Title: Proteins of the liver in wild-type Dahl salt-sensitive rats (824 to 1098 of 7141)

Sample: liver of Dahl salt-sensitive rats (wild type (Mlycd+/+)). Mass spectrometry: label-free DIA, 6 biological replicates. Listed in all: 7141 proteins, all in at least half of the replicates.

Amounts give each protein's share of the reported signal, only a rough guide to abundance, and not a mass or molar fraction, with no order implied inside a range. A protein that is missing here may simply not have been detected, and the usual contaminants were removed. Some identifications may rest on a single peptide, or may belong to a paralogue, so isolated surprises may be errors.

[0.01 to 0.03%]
symbol,description
A0A0G2K4S5,
A0A8I5Y9G0,
A0A8I5ZR44,
A0A8I5ZU65,
A0A8I6ANC4,
A0A8I6B0E2,
A1A5S4,
AABR07016623.1,Large ribosomal subunit protein eL28
Abcb11,Bile salt export pump
Abcc2,ATP-binding cassette sub-family C member 2
Acot12,Acetyl-coenzyme A thioesterase
Actl11,Actin-like 11
Actr2,Actin-related protein 2
Adhfe1,"Hydroxyacid-oxoacid transhydrogenase, mitochondrial"
Adss2,Adenylosuccinate synthetase isozyme 2
Ahsa1,Activator of 90 kDa heat shock protein ATPase homolog 1
Akr1b10,aldose reductase
Akr7a3,Aldo-keto reductase family 7 member A3
Aldh16a1,Aldehyde dehydrogenase family 16 member A1
Aldh1a1,Aldehyde dehydrogenase 1A1
Ambp,Protein AMBP
Anxa1,Annexin A1
Ap1b1,AP-1 complex subunit beta-1
Ap2s1,AP-2 complex subunit sigma
Apcs,Serum amyloid P-component
Apeh,Acylamino-acid-releasing enzyme
Apoa4,Apolipoprotein A-IV
Apoc1,Apolipoprotein C-I
Arl8a,ADP-ribosylation factor like GTPase 8A
Arl8b,ADP-ribosylation factor-like protein 8B
Asgr2,Asialoglycoprotein receptor 2
Ash1l,Histone-lysine N-methyltransferase ASH1L
Aspg,60 kDa lysophospholipase
Asrgl1,Isoaspartyl peptidase/L-asparaginase
Atad3a,ATPase family AAA domain-containing protein 3A
Atp5f1d,"ATP synthase F(1) complex subunit delta, mitochondrial"
Bzw1,eIF5-mimic protein 2
Ca14,carbonic anhydrase
Ca2,Carbonic anhydrase 2
Cacybp,Calcyclin-binding protein
Cald1,Non-muscle caldesmon
Cbr1,Carbonyl reductase [NADPH] 1
Cbr4,3-oxoacyl-[acyl-carrier-protein] reductase
Ccs,Copper chaperone for superoxide dismutase
Cdc37,Hsp90 co-chaperone Cdc37
Cdc42,Cell division control protein 42 homolog
Cers2,Ceramide synthase 2
Cgn,Cingulin
Chpt1,Cholinephosphotransferase 1
Clybl,"Citramalyl-CoA lyase, mitochondrial"
Cmas,N-acylneuraminate cytidylyltransferase
Coasy,Bifunctional coenzyme A synthase
Col6a1,Collagen alpha-1(VI) chain
Col6a2,Collagen type VI alpha 2 chain
Col6a3,Collagen alpha-3(VI) chain
Cope,Coatomer subunit epsilon
Copg1,Coatomer subunit gamma-1
Coq8b,"Atypical kinase COQ8B, mitochondrial"
Coro1b,Coronin-1B
Cp,Ceruloplasmin
Cpped1,Serine/threonine-protein phosphatase CPPED1
Crym,Ketimine reductase mu-crystallin
Cryz,Quinone oxidoreductase
Cs,"Citrate synthase, mitochondrial"
Cse1l,Exportin-2
Ctnna1,Catenin alpha-1
Ctnnb1,Catenin beta-1
Ctnnd1,Catenin delta 1
Ctsa,Carboxypeptidase
Cttn,Src substrate cortactin
Cyb5b,Cytochrome b5 type B
Cyp27a1,"Sterol 26-hydroxylase, mitochondrial"
Cyp2c13,"Cytochrome P450 2C13, male-specific"
Cyp2c55,Cytochrome P450
Cyp4x1,Cytochrome P450 4X1
Cyp51a1,Lanosterol 14-alpha demethylase
D2hgdh,"D-2-hydroxyglutarate dehydrogenase, mitochondrial"
D3ZSL2,
D3ZZ21,
Dad1,Dolichyl-diphosphooligosaccharide--protein glycosyltransferase subunit DAD1
Dbnl,Drebrin-like protein
Dctn2,Dynactin subunit 2
Ddb1,DNA damage-binding protein 1
Denr,Density-regulated protein
Diaph1,Protein diaphanous homolog 1
Dnaja2,DnaJ homolog subfamily A member 2
Dnaja3,"DnaJ homolog subfamily A member 3, mitochondrial"
Dpp4,Dipeptidyl peptidase 4
Dpyd,Dihydropyrimidine dehydrogenase [NADP(+)]
Egfr,Receptor protein-tyrosine kinase
Eif2s3y,"Eukaryotic translation initiation factor 2 subunit 3, Y-linked"
Eif3c,Eukaryotic translation initiation factor 3 subunit C
Eif5,Eukaryotic translation initiation factor 5
Elob,Elongin-B
ENSRNOG00000065406,Ig-like domain-containing protein
Erh,Enhancer of rudimentary homolog
F2,Prothrombin
F7F9K9,
Fads2,Acyl-CoA 6-desaturase
Fbh1,F-box DNA helicase 1
Fbl,rRNA 2'-O-methyltransferase fibrillarin
Fetub,Fetuin-B
Fkbp11,peptidylprolyl isomerase
Flna,Filamin A
Fxyd1,Phospholemman
Gamt,Guanidinoacetate N-methyltransferase
Gas2,Growth arrest-specific protein 2
Gc,Vitamin D-binding protein
Gck,Hexokinase-4
Gdi1,Rab GDP dissociation inhibitor alpha
Get3,ATPase Get3
Gfm1,"Elongation factor G, mitochondrial"
Glb1,Beta-galactosidase
Gls2,"Glutaminase liver isoform, mitochondrial"
Gnb1,Guanine nucleotide-binding protein G(I)/G(S)/G(T) subunit beta-1
Gpd1l,Glycerol-3-phosphate dehydrogenase [NAD(+)]
Gsr,Glutathione reductase
Gstm7,Glutathione S-transferase Mu 7
Gstp1,Glutathione S-transferase P
Gusb,Beta-glucuronidase
H1-4,Histone H1.4
Hacd3,Very-long-chain (3R)-3-hydroxyacyl-CoA dehydratase
Hdgf,Hepatoma-derived growth factor
Herc4,Probable E3 ubiquitin-protein ligase HERC4
Hexb,Beta-hexosaminidase subunit beta
Hnrnpa1,Heterogeneous nuclear ribonucleoprotein A1
Hnrnpc,Heterogeneous nuclear ribonucleoprotein C
Hnrnpd,Heterogeneous nuclear ribonucleoprotein D0
Hnrnpf,Heterogeneous nuclear ribonucleoprotein F
Hnrnpl,Heterogeneous nuclear ribonucleoprotein L
Hp,Haptoglobin
Hp1bp3,Heterochromatin protein 1-binding protein 3
Hs1bp3,HCLS1-binding protein 3
Hsd17b8,(3R)-3-hydroxyacyl-CoA dehydrogenase
Hsdl2,Hydroxysteroid dehydrogenase-like protein 2
Hspa1a/Hspa1b,Heat shock 70 kDa protein 1A
Hspa4,Heat shock 70 kDa protein 4
Hykk,Hydroxylysine kinase
Ide,Insulin-degrading enzyme
Idh3a,"Isocitrate dehydrogenase [NAD] subunit alpha, mitochondrial"
Impa1,Inositol monophosphatase 1
Itgb1,Integrin beta-1
Itpa,Inosine triphosphate pyrophosphatase
Jup,Junction plakoglobin
Khk,Ketohexokinase
Lactb2,Endoribonuclease LACTB2
Lamp2,Lysosome-associated membrane glycoprotein 2
Ldhd,"Probable D-lactate dehydrogenase, mitochondrial"
Lhpp,Phospholysine phosphohistidine inorganic pyrophosphate phosphatase
Lima1,LIM domain and actin-binding protein 1
Lrp1,Prolow-density lipoprotein receptor-related protein 1
Lrpprc,"Leucine-rich PPR motif-containing protein, mitochondrial"
Lum,Lumican
M6pr,Cation-dependent mannose-6-phosphate receptor
Mal2,MAL2A
Map4,Microtubule-associated protein 4
Mapk1,Mitogen-activated protein kinase 1
Mars1,"Methionine--tRNA ligase, cytoplasmic"
Mcfd2,Multiple coagulation factor deficiency protein 2 homolog
Med18,Mediator of RNA polymerase II transcription subunit 18
Mia3,MIA SH3 domain ER export factor 3
Mpc1,Mitochondrial pyruvate carrier 1
Mrps25,Small ribosomal subunit protein mS25
Mtcl2,Microtubule crosslinking factor 2
Mtmr1,"phosphatidylinositol-3,5-bisphosphate 3-phosphatase"
Mvp,Major vault protein
Mydgf,Myeloid-derived growth factor
Myo1b,Unconventional myosin-Ib
Nars1,"Asparagine--tRNA ligase, cytoplasmic"
Ncln,BOS complex subunit NCLN
Ndufs5,NADH dehydrogenase [ubiquinone] iron-sulfur protein 5
Ndufs8,"NADH dehydrogenase [ubiquinone] iron-sulfur protein 8, mitochondrial"
Nln,"Neurolysin, mitochondrial"
Nomo1,Nodal modulator 1
Nras,GTPase NRas
Nt5e,5'-nucleotidase
O88321,
Ola1,Obg-like ATPase 1
Oplah,5-oxoprolinase
Otub1,Ubiquitin thioesterase OTUB1
P01835,"Ig kappa chain C region, B allele"
Pabpc4,Polyadenylate-binding protein
Pafah1b2,Platelet-activating factor acetylhydrolase IB subunit alpha2
Paics,Bifunctional phosphoribosylaminoimidazole carboxylase/phosphoribosylaminoimidazole succinocarboxamide synthetase
Pdlim1,PDZ and LIM domain protein 1
Pf4,Platelet factor 4
Pmm2,Phosphomannomutase
Pmpcb,Mitochondrial-processing peptidase subunit beta
Pnpo,Pyridoxine-5'-phosphate oxidase
Pon2,Serum paraoxonase/arylesterase 2
Ppcs,Phosphopantothenate--cysteine ligase
Ppm1a,Protein phosphatase 1A
Ppm1b,Protein phosphatase 1B
Prelp,Prolargin
Prkag1,5'-AMP-activated protein kinase subunit gamma-1
Psma2,Proteasome subunit alpha type-2
Psma6,Proteasome subunit alpha type-6
Psmb10,Proteasome subunit beta type-10
Psmb3,Proteasome subunit beta type-3
Psmb7,Proteasome subunit beta type-7
Psmc4,26S proteasome regulatory subunit 6B
Psmd1,26S proteasome non-ATPase regulatory subunit 1
Ptgr1,Prostaglandin reductase 1
Ptgr3,15-oxoprostaglandin 13-reductase
Pxmp2,Peroxisomal membrane protein 2
Q9QX81,
Qprt,Nicotinate-nucleotide pyrophosphorylase [carboxylating]
Rab14,Ras-related protein Rab-14
Rab6a,Ras-related protein Rab-6A
Rbmxrtl,"RNA-binding motif protein, X chromosome retrogene-like"
Rbp4,Retinol-binding protein 4
Rdh11,NADP-retinol dehydrogenase
Rhoa,Transforming protein RhoA
Rig1,RNA helicase
Rpl10-ps14,"Ribosomal protein L10, pseudogene 14"
Rpl19,Large ribosomal subunit protein eL19
Rpl35,Large ribosomal subunit protein uL29
Rps15,Small ribosomal subunit protein uS19
Rps27l,Small ribosomal subunit protein eS27-like
Rtcb,RNA-splicing ligase RtcB homolog
Sacm1l,Phosphatidylinositol-3-phosphatase SAC1
Samm50,Sorting and assembly machinery component 50 homolog
Sars1,"Serine--tRNA ligase, cytoplasmic"
Scly,Selenocysteine lyase
Sdhd,"Succinate dehydrogenase [ubiquinone] cytochrome b small subunit, mitochondrial"
Sec11a,Signal peptidase complex catalytic subunit SEC11A
Sec13,Protein SEC13 homolog
Sec23a,Protein transport protein SEC23
Sec23b,Protein transport protein SEC23
Sec24a,"SEC24 homolog A, COPII coat complex component"
Sec24c,"SEC24 homolog C, COPII coat complex component"
Sec24d,"SEC24 homolog D, COPII coat complex component"
Sec61a2,SEC61 translocon subunit alpha 2
Sema4g,Semaphorin-4G
Septin7,Septin-7
Shfl,Shiftless antiviral inhibitor of ribosomal frameshifting protein homolog
Sigmar1,Sigma non-opioid intracellular receptor 1
Slc10a1,Hepatic sodium/bile acid cotransporter
Slc25a12,"Electrogenic aspartate/glutamate antiporter SLC25A12, mitochondrial"
Slc25a22,Mitochondrial glutamate carrier 1
Slco1a4,Solute carrier organic anion transporter family member 1A4
Snrpb/Snrpn,Small nuclear ribonucleoprotein-associated protein B
Snx5,Sorting nexin-5
Spcs3,Signal peptidase complex subunit 3
Srd5a1,3-oxo-5-alpha-steroid 4-dehydrogenase 1
Ssr3,Translocon-associated protein subunit gamma
Stambp,STAM-binding protein
Stat1,Signal transducer and activator of transcription
Steap4,Metalloreductase STEAP4
Stt3b,Dolichyl-diphosphooligosaccharide--protein glycosyltransferase subunit STT3B
Sult1c2,Sulfotransferase 1C2
Syncrip,Heterogeneous nuclear ribonucleoprotein Q
Tbl2,Transducin beta-like protein 2
Timm13,Mitochondrial import inner membrane translocase subunit Tim13
Tm9sf2,Transmembrane 9 superfamily member 2
Tmbim6,Bax inhibitor 1
Tmed7,Transmembrane emp24 domain-containing protein 7
Tmem109,Voltage-gated monoatomic cation channel TMEM109
Tmem205,Transmembrane protein 205
Tmpo,"Lamina-associated polypeptide 2, isoform beta"
Tpm1,Tropomyosin alpha-1 chain
Tpmt,Thiopurine S-methyltransferase
Tpt1,Translationally-controlled tumor protein
Ttc36,Tetratricopeptide repeat protein 36
Ube2k,Ubiquitin-conjugating enzyme E2 K
Ufc1,Ubiquitin-fold modifier-conjugating enzyme 1
Ufl1,E3 UFM1-protein ligase 1
Ufm1,Ubiquitin-fold modifier 1
Ugt1a6,UDP-glucuronosyltransferase 1A6
Upf1,Regulator of nonsense transcripts 1
Vars1,Valine--tRNA ligase
Vti1b,Vesicle transport through interaction with t-SNAREs homolog 1B
Vwa5a,von Willebrand factor A domain-containing protein 5A
Vwa8,von Willebrand factor A domain-containing protein 8
Yars1,"Tyrosine--tRNA ligase, cytoplasmic"